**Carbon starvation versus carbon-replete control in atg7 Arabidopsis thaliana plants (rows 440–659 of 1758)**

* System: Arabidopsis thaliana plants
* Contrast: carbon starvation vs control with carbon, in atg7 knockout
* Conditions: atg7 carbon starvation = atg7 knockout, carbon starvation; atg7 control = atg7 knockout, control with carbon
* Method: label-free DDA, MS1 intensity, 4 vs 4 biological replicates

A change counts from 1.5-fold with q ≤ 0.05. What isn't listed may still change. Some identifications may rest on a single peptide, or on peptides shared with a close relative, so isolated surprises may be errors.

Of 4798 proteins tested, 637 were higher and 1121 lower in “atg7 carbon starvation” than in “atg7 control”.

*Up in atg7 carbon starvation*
Gene name	Accession	Name	Factor	Same direction in
STR18	Q9FKW8	Thiosulfate sulfurtransferase 18	2.9×	4/4
At4g33720	AT4G33720	Pathogenesis-related protein 1	2.8×	4/4
HOP3	Q9STH1	Hsp70-Hsp90 organizing protein 3	2.8×	4/4
KAI2	Q9SZU7	Probable esterase KAI2	2.8×	4/4
AAE17	F4KBF3	Probable acyl-activating enzyme 17, peroxisomal	2.8×	4/4
At5g48020	AT5G48020	2-oxoglutarate (2OG) and Fe(II)-dependent oxygenase superfamily protein	2.8×	4/4
SRK2I	Q39193	Serine/threonine-protein kinase SRK2I	2.8×	4/4
UKL3	Q8VYB2	Uridine kinase-like protein 3	2.8×	4/4
At1g74320	Q8L518	Probable choline kinase 2	2.8×	4/4
At3g19990	AT3G19990	Uncharacterized protein At3g19990	2.7×	4/4
EXL2	Q9FE06	Protein EXORDIUM-like 2	2.7×	4/4
At1g62600	Q94BV5	Flavin-containing monooxygenase FMO GS-OX-like 4	2.7×	4/4
At3g51890	F4J5M9	Clathrin light chain 3	2.7×	4/4
At5g45020	AT5G45020	AT5g45020/K21C13_21	2.7×	4/4
At1g56220	Q8LD26	Dormancy-associated protein homolog 3	2.7×	4/4
At1g19530	AT1G19530	RGA Target 1	2.7×	4/4
At1g21770	AT1G21770	Acyl-CoA N-acyltransferases (NAT) superfamily protein	2.7×	4/4
SOT12	P52839	Cytosolic sulfotransferase 12	2.7×	4/4
MAPDA	Q8LPL7	N6-mAMP deaminase	2.7×	4/4
SBP3	Q9LK38	Selenium-binding protein 3	2.7×	4/4
At2g26230	O04420	Uricase	2.6×	4/4
PNM1	Q9FME4	Small ribosomal subunit protein mL104 (rPPR9)	2.6×	4/4
At3g12760	AT3G12760	Defective in cullin neddylation protein	2.6×	4/4
JAL41	Q9FGC5	Jacalin-related lectin 41	2.6×	4/4
At3g26240	AT3G26240	Cysteine/Histidine-rich C1 domain family protein	2.6×	4/4
At4g38930	AT4G38930	Ubiquitin fusion degradation UFD1 family protein	2.6×	4/4
AGT1	Q56YA5	Serine--glyoxylate aminotransferase	2.6×	4/4
UGT75D1	O23406	UDP-glycosyltransferase 75D1	2.6×	4/4
SDR	Q9ZW19	Tropinone reductase homolog At2g29360	2.6×	4/4
HISN7	Q6NPM8	Bifunctional phosphatase IMPL2, chloroplastic	2.6×	4/4
CAD1	Q9CAI3	Probable cinnamyl alcohol dehydrogenase 1	2.5×	4/4
BFRUCT4	Q39041	Acid beta-fructofuranosidase 4, vacuolar	2.5×	4/4
AT1G07705.2	AT1G07705.2	Negative on TATA less2a	2.5×	4/4
At1g21670	AT1G21670	(thale cress) hypothetical protein	2.5×	4/4
SSL5	Q9CAZ7	Protein STRICTOSIDINE SYNTHASE-LIKE 5	2.5×	4/4
At5g49210	AT5G49210	AT5g49210/K21P3_8	2.5×	4/4
KIN4B	Q94LW7	Kinesin-like protein KIN-4B	2.5×	4/4
At5g13260	AT5G13260	Coiled-coil domain-containing protein SCD2	2.5×	4/4
At4g02340	AT4G02340	soluble epoxide hydrolase	2.5×	4/4
AT5G11720.1	AT5G11720.1	alpha-glucosidase	2.5×	4/4
LOX1	Q06327	Linoleate 9S-lipoxygenase 1	2.5×	4/4
At1g09490	AT1G09490	NAD-dependent epimerase/dehydratase domain-containing protein	2.5×	4/4
At3g03320	AT3G03320	ASCH domain-containing protein	2.5×	4/4
AT1G20225.1	AT1G20225.1		2.4×	4/4
PAO	Q9FYC2	Pheophorbide a oxygenase, chloroplastic	2.4×	4/4
TPS10	O80738	Probable alpha,alpha-trehalose-phosphate synthase [UDP-forming] 10	2.4×	4/4
PED1	Q56WD9	3-ketoacyl-CoA thiolase 2, peroxisomal	2.4×	4/4
SAC6	Q7X911	Phosphoinositide phosphatase SAC6	2.4×	4/4
ALAAT2	Q9LDV4	Alanine aminotransferase 2, mitochondrial	2.4×	4/4
PRXIIC	Q9SRZ4	Peroxiredoxin-2C	2.4×	4/4
BOR3	Q93Z13	Probable boron transporter 3	2.4×	4/4
UBC5	P42749	Ubiquitin-conjugating enzyme E2 5	2.4×	4/4
At5g16940	AT5G16940	Carbon-sulfur lyase	2.4×	4/4
At3g47000	AT3G47000	Glycosyl hydrolase family protein	2.4×	4/4
FDH1	Q9S7E4	Formate dehydrogenase, chloroplastic/mitochondrial	2.4×	4/4
DRMH1	P93017	Dormancy-associated protein homolog 1	2.4×	4/4
JAL33	O04311	Jacalin-related lectin 33	2.4×	4/4
TRX5	Q39241	Thioredoxin H5	2.4×	4/4
GSTF6	P42760	Glutathione S-transferase F6	2.4×	4/4
GASA1	P46689	Gibberellin-regulated protein 1	2.4×	4/4
PRA1B3	Q9FLB6	PRA1 family protein B3	2.4×	4/4
At5g64250	AT5G64250	Uncharacterized protein	2.4×	4/4
At1g61900	Q8GUI4	Uncharacterized GPI-anchored protein At1g61900	2.4×	4/4
RPL39A	P51424	Large ribosomal subunit protein eL39z/eL39x	2.4×	4/4
At5g24490	AT5G24490	30S ribosomal protein	2.3×	4/4
BCA6	Q9C6F5	Beta carbonic anhydrase 6, mitochondrial	2.3×	4/4
At5g58800	Q9LUX9	Probable NAD(P)H dehydrogenase (quinone) FQR1-like 3	2.3×	4/4
HNL	Q9LFT6	Alpha-hydroxynitrile lyase	2.3×	4/4
RPL34A	Q42351	Large ribosomal subunit protein eL34z	2.3×	4/4
PAS1	Q7DMA9	Peptidyl-prolyl cis-trans isomerase PASTICCINO1	2.3×	4/4
COR47	P31168	Dehydrin COR47	2.3×	4/4
At1g30910	AT1G30910	MOSC domain-containing protein	2.3×	4/4
AT5G47860.1	AT5G47860.1		2.3×	4/4
RBG5	Q9C909	Glycine-rich RNA-binding protein 5, mitochondrial	2.3×	4/4
D2HGDH	O23240	D-2-hydroxyglutarate dehydrogenase, mitochondrial	2.3×	4/4
BAM1	Q9LIR6	Beta-amylase 1, chloroplastic	2.3×	4/4
TIC22L	F4J469	Protein TIC 22-like, chloroplastic	2.3×	4/4
ABC1K3	Q9MA15	Protein ACTIVITY OF BC1 COMPLEX KINASE 3, chloroplastic	2.3×	4/4
At5g15320	AT5G15320	ATP synthase E chain	2.3×	4/4
GCP2	Q9C5H9	Gamma-tubulin complex component 2	2.3×	4/4
OSM34	P50700	Osmotin-like protein OSM34	2.3×	4/4
AT3G18035.1	AT3G18035.1		2.3×	4/4
At5g11700	AT5G11700	BEST Arabidopsis thaliana protein match is: glycine-rich protein (TAIR:AT4G32920.3)	2.3×	4/4
AT5G63620.1	AT5G63620.1	hexenal response 2	2.2×	4/4
NIT3	P46010	Nitrilase 3	2.2×	4/4
At3g08947	AT3G08947	ARM repeat superfamily protein	2.2×	4/4
PLC7	Q9LY51	Phosphoinositide phospholipase C 7	2.2×	4/4
At1g06760	P26568	Histone H1.1	2.2×	4/4
At4g34920	AT4G34920	Phosphatidylinositol-specific phospholipase C X domain-containing protein	2.2×	4/4
HO1	O48782	Heme oxygenase 1, chloroplastic	2.2×	4/4
At3g03040	Q9LDJ9	F-box protein At3g03040	2.2×	4/4
JOX2	Q9FFF6	Jasmonate-induced oxygenase 2	2.2×	4/4
AT5G54870.1	AT5G54870.1		2.2×	4/4
PYD1	Q9LVI9	Dihydropyrimidine dehydrogenase (NADP(+)), chloroplastic	2.2×	4/4
SUS1	P49040	Sucrose synthase 1	2.2×	4/4
PRA1B1	Q9LYN0	PRA1 family protein B1	2.2×	4/4
UGT87A2	O64733	UDP-glycosyltransferase 87A2	2.2×	4/4
DOX1	Q9SGH6	Alpha-dioxygenase 1	2.2×	4/4
CBSX3	Q9LEV3	CBS domain-containing protein CBSX3, mitochondrial	2.2×	4/4
KPHMT2	Q9M315	3-methyl-2-oxobutanoate hydroxymethyltransferase 2, mitochondrial	2.2×	4/4
AT2G17930.1	AT2G17930.1		2.2×	4/4
At5g20550	AT5G20550	(thale cress) hypothetical protein	2.2×	4/4
HEI10	F4HRI2	E3 ubiquitin-protein ligase CCNB1IP1 homolog	2.2×	4/4
ATG3	Q0WWQ1	Autophagy-related protein 3	2.2×	4/4
SPD1	F4J3R7	Protein SEEDLING PLASTID DEVELOPMENT 1	2.1×	4/4
LIR1	Q96500	Light-regulated protein 1, chloroplastic	2.1×	4/4
At3g16190	Q93Z51	Probable inactive nicotinamidase At3g16190	2.1×	4/4
PLDALPHA2	Q9SSQ9	Phospholipase D alpha 2	2.1×	4/4
PATL1	Q56WK6	Patellin-1	2.1×	4/4
ARA1	O23461	L-arabinokinase	2.1×	4/4

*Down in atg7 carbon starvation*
Gene	Accession	Protein	Factor	Same direction in
LTP10	Q9LZV9	Non-specific lipid-transfer protein 10	4.8×	4/4
RFC3	Q948R9	Protein REGULATOR OF FATTY ACID COMPOSITION 3, chloroplastic	4.8×	4/4
ILA	F4I893	Protein ILITYHIA	4.8×	4/4
At1g10510	AT1G10510	embryo defective 2004	4.8×	4/4
AT2G04039.3	AT2G04039.3		4.8×	4/4
At5g53620	AT5G53620	DUF7725 domain-containing protein	4.8×	4/4
UGD1	Q9FZE1	UDP-glucose 6-dehydrogenase 1	4.7×	3/3
AT2G34430.1	AT2G34430.1	light-harvesting chlorophyll-protein complex II subunit B1, LIGHT-HARVESTING CHLOROPHYLL-PROTEIN COMPLEX II SUBUNIT B1	4.7×	4/4
ALS	P17597	Acetolactate synthase, chloroplastic	4.7×	4/4
PAL2	P45724	Phenylalanine ammonia-lyase 2	4.6×	4/4
At5g46420	AT5G46420	Uncharacterized protein At5g46420	4.6×	4/4
RDL5	Q9SUS9	Probable cysteine protease RDL5	4.6×	4/4
At4g18030	Q94EJ6	Probable methyltransferase PMT14	4.6×	4/4
AT5G02710.3	AT5G02710.3		4.6×	4/4
At4g22490	AT4G22490	RCc3-like protein	4.6×	4/4
ADT3	Q9ZUY3	Arogenate dehydratase 3, chloroplastic	4.6×	4/4
At3g07090	AT3G07090	AT3G07090 protein	4.5×	4/4
At1g22410	AT1G22410	Phospho-2-dehydro-3-deoxyheptonate aldolase	4.5×	4/4
AGP31	Q9FZA2	Non-classical arabinogalactan protein 31	4.5×	4/4
At1g27170	AT1G27170	Disease resistance protein	4.4×	3/3
NIFU1	Q93W77	NifU-like protein 1, chloroplastic	4.4×	4/4
MAP65-6	Q9SIS3	65-kDa microtubule-associated protein 6	4.4×	4/4
SCPL3	Q9CAU1	Serine carboxypeptidase-like 3	4.4×	4/4
LACS1	O22898	Long chain acyl-CoA synthetase 1	4.4×	4/4
PSAF	Q9SHE8	Photosystem I reaction center subunit III, chloroplastic	4.4×	4/4
ABCF3	Q8H0V6	ABC transporter F family member 3	4.4×	4/4
AT1G25260.1	AT1G25260.1	REDUCED POLLEN NUMBER 1, REDUCED POLLEN NUMBER	4.3×	3/3
psbC	P56778	Photosystem II CP43 reaction center protein	4.3×	4/4
ISA1	O04196	Isoamylase 1, chloroplastic	4.3×	4/4
TMK3	Q9SIT1	Receptor-like kinase TMK3	4.3×	4/4
CYP83A1	P48421	Cytochrome P450 83A1	4.3×	4/4
AMY3	Q94A41	Alpha-amylase 3, chloroplastic	4.3×	4/4
PEX14	Q9FXT6	Peroxisomal membrane protein PEX14	4.3×	4/4
At4g33540	AT4G33540	Metallo-beta-lactamase family protein	4.3×	4/4
SUC2	Q39231	Sucrose transport protein SUC2	4.2×	3/3
TOC34	Q38906	Translocase of chloroplast 34, chloroplastic	4.2×	4/4
ATL41	Q9SLC3	E3 ubiquitin-protein ligase ATL41	4.2×	4/4
At5g12410	AT5G12410	THUMP domain-containing protein	4.2×	4/4
TOC159	O81283	Translocase of chloroplast 159, chloroplastic	4.2×	4/4
HP30-1	Q9SCK3	Chloroplastic import inner membrane translocase subunit HP30-1	4.2×	4/4
At4g11175	O82499	Translation initiation factor IF-1, chloroplastic	4.2×	4/4
NAS1	Q9FF79	Nicotianamine synthase 1	4.2×	3/3
At5g52970	Q9LVV5	Thylakoid lumenal 15.0 kDa protein 2, chloroplastic	4.2×	4/4
ATR1	Q9SB48	NADPH--cytochrome P450 reductase 1	4.1×	4/4
At2g07360	AT2G07360	TPLATE-associated SH3 domain containing protein	4.1×	4/4
psbH	P56780	Photosystem II reaction center protein H	4.1×	4/4
At1g69250	AT1G69250	Uncharacterized protein	4.1×	4/4
CHLI1	P16127	Magnesium-chelatase subunit ChlI-1, chloroplastic	4.1×	4/4
EIF4B2	Q9SAD7	Eukaryotic translation initiation factor 4B2	4.1×	4/4
AT4G39040.1	AT4G39040.1	CRM family member subfamily 4	4.1×	4/4
GLT1	Q9LV03	Glutamate synthase 1 [NADH], chloroplastic	4.1×	4/4
SR45	Q9SEE9	Serine/arginine-rich splicing factor SR45	4.1×	4/4
TIM22-2	Q94EH2	Chloroplastic import inner membrane translocase subunit TIM22-2	4.1×	4/4
UPL4	Q9LYZ7	E3 ubiquitin-protein ligase UPL4	4×	4/4
PSA3	Q9M3C6	Photosystem I assembly factor PSA3, chloroplastic	4×	4/4
At4g17270	Q9M0M4	Putative MO25-like protein At4g17270	4×	4/4
At1g21660	AT1G21660	AT1G21660 protein	4×	4/4
FLN1	Q9M394	Fructokinase-like 1, chloroplastic	4×	3/3
GET3B	A1L4Y1	ATPase GET3B	4×	4/4
PTAC16	Q9STF2	Protein PLASTID TRANSCRIPTIONALLY ACTIVE 16, chloroplastic	4×	4/4
At3g55020	AT3G55020	Ypt/Rab-GAP domain of gyp1p superfamily protein	4×	4/4
AT1G15820.1	AT1G15820.1	light harvesting complex photosystem II subunit 6	4×	4/4
SAP7	Q9SZ69	Zinc finger A20 and AN1 domain-containing stress-associated protein 7	3.9×	2/2
SOT8	Q9FX56	Cytosolic sulfotransferase 8	3.9×	4/4
PSAN	P49107	Photosystem I reaction center subunit N, chloroplastic	3.9×	4/4
petB	P56773	Cytochrome b6	3.9×	4/4
TIC62	Q8H0U5	Protein TIC 62, chloroplastic	3.9×	4/4
4CL4	Q9LU36	4-coumarate--CoA ligase 4	3.9×	4/4
At5g08650	Q9FNM5	Translation factor GUF1 homolog, chloroplastic	3.9×	4/4
ISPH	Q94B35	4-hydroxy-3-methylbut-2-enyl diphosphate reductase, chloroplastic	3.9×	4/4
HISN1A	Q9S762	ATP phosphoribosyltransferase 1, chloroplastic	3.9×	4/4
GMD1	Q9SNY3	GDP-mannose 4,6 dehydratase 1	3.9×	4/4
rpoC2	P56764	DNA-directed RNA polymerase subunit beta''	3.8×	4/4
PTAC14	Q84JF5	Protein PLASTID TRANSCRIPTIONALLY ACTIVE 14	3.8×	4/4
psaD1	Q9S7H1	Photosystem I reaction center subunit II-1, chloroplastic	3.8×	4/4
PSAL	Q9SUI4	Photosystem I reaction center subunit XI, chloroplastic	3.8×	4/4
AT3G12670.1	AT3G12670.1	CTP synthase 2, embryo defective 2742	3.8×	4/4
BAM3	O23553	Beta-amylase 3, chloroplastic	3.8×	4/4
CIP1	F4JZY1	COP1-interactive protein 1	3.8×	4/4
At1g02150	Q8LPS6	Pentatricopeptide repeat-containing protein At1g02150	3.8×	4/4
AT3G04260.1	AT3G04260.1	plastid transcriptionally active 3, PIGMENT DEFECTIVE 324	3.8×	4/4
DRG3	Q9SVA6	Developmentally-regulated G-protein 3	3.8×	4/4
IWS1	F4ICK8	Protein IWS1 homolog 1	3.7×	4/4
LIL3.1	Q9SYX1	Light-harvesting complex-like protein 3 isotype 1, chloroplastic	3.7×	4/4
EMB514	Q8L557	Protein EMBRYO DEFECTIVE 514	3.7×	4/4
At1g33680	AT1G33680	KH domain-containing protein	3.7×	4/4
TOPP6	P48486	Serine/threonine-protein phosphatase PP1 isozyme 6	3.7×	3/3
PSAH2	Q9SUI6	Photosystem I reaction center subunit VI-2, chloroplastic	3.7×	4/4
SKL2	O82290	Probable inactive shikimate kinase like 2, chloroplastic	3.7×	4/4
petD	P56774	Cytochrome b6-f complex subunit 4	3.7×	4/4
AT2G45730.1	AT2G45730.1	tRNA methyltransferase 6	3.7×	3/3
AGD6	Q9M354	Probable ADP-ribosylation factor GTPase-activating protein AGD6	3.6×	4/4
TIM17-2	Q9SP35	Mitochondrial import inner membrane translocase subunit TIM17-2	3.6×	4/4
CID11	Q9LPI5	Polyadenylate-binding protein-interacting protein 11	3.6×	4/4
RPOT1	P92969	DNA-directed RNA polymerase 1, mitochondrial	3.6×	4/4
At1g06510	AT1G06510	Uncharacterized protein	3.6×	4/4
PTAC12	F4IHY7	Protein PLASTID TRANSCRIPTIONALLY ACTIVE 12, chloroplastic	3.6×	4/4
At3g15680	AT3G15680	At3g15680	3.6×	4/4
ACA4	O22218	Calcium-transporting ATPase 4, plasma membrane-type	3.6×	4/4
psaB	P56767	Photosystem I P700 chlorophyll a apoprotein A2	3.5×	4/4
STL1	O22943	Probable glycosyltransferase STELLO1	3.5×	2/2
ABCB28	Q8LPQ6	ABC transporter B family member 28	3.5×	4/4
TIM17-1	Q9LN27	Mitochondrial import inner membrane translocase subunit TIM17-1	3.5×	3/3
CDSP32	Q9SGS4	Thioredoxin-like protein CDSP32, chloroplastic	3.5×	4/4
At5g28740	AT5G28740	Uncharacterized protein	3.5×	2/2
TIM23-2	Q38820	Mitochondrial import inner membrane translocase subunit TIM23-2	3.5×	4/4
At1g71500	AT1G71500	PhotoSystem B protein 33, Light-harvesting-like 8	3.5×	4/4
NOB1	Q9FLL1	RNA-binding NOB1-like protein	3.5×	4/4
At2g34570	AT2G34570	maternal effect embryo arrest 21	3.5×	4/4
LHCA4	P27521	Chlorophyll a-b binding protein 4, chloroplastic	3.5×	4/4